Title: VIT_19s0014g03920 Ubiquitinyl hydrolase 1 in Vitis vinifera

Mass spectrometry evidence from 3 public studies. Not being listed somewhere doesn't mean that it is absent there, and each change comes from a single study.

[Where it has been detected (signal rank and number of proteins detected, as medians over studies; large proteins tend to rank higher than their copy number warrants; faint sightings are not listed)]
berry skin  #700 of 1000 (1 study)
berry mesocarp  #840 of 1400 (1 study)
young leaf (Vitis vinifera with Grapevine red blotch virus)  #1400 of 2400 (1 study)
young leaf  #1400 of 2400 (1 study)
leaf (Vitis vinifera with Grapevine red blotch virus)  #1700 of 3000 (1 study)
leaf  #1700 of 2900 (1 study)
leaf petiole (Vitis vinifera with Grapevine red blotch virus)  #2100 of 4000 (1 study)
leaf petiole  #2400 of 3900 (1 study)

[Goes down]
post-veraison vs pre-veraison, in berry mesocarp of Niagara Rosada grapevine: 1.6-fold (n=3)